**Proximity partners of wild-type CBL by BioID in human cultured cells without EGF**

CBL is an E3 ubiquitin ligase. Its tyrosine kinase-binding domain recognises phosphorylated receptor tyrosine kinases such as the EGF receptor and marks them for downregulation. Here wild-type CBL was fused to a promiscuous biotin ligase and expressed in human cells, so that proteins near it were biotinylated and then captured on streptavidin. The comparison is against cells expressing a FLAG-tagged biotin ligase control, with neither group stimulated with EGF.

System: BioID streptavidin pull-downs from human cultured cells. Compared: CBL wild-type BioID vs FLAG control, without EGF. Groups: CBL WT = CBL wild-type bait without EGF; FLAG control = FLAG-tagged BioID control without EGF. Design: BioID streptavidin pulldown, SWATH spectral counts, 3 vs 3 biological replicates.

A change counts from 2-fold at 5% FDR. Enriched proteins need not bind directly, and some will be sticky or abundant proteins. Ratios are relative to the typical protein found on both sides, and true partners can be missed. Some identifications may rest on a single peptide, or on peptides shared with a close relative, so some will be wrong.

Of 1959 proteins tested, 2 were enriched.

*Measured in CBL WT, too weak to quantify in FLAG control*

| gene | description | replicates detected |
| --- | --- | --- |
| CBL | E3 ubiquitin-protein ligase CBL | 3/3 |
| CD2AP | CD2-associated protein | 3/3 |

CBL is the bait itself, so its enrichment mainly confirms that the fusion was expressed. CD2AP is a known CBL partner, an SH3-domain adaptor that binds CBL's proline-rich region and links it to endocytic machinery. AHNAK2 is a very large scaffold protein, and spectral counts tend to favour large proteins, so its fold-change should be read with that in mind.